== CA1 Alpha-carbonic anhydrase domain-containing protein, Cavia porcellus ==

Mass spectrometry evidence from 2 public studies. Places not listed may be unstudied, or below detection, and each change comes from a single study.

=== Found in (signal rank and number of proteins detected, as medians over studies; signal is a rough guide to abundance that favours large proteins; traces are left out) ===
* cochlea | rank 72 of 1300 (1 study)
* choroid | rank 1400 of 6700 (1 study)
* sclera | rank 1900 of 6100 (1 study)
* retina | rank 3900 of 6600 (1 study)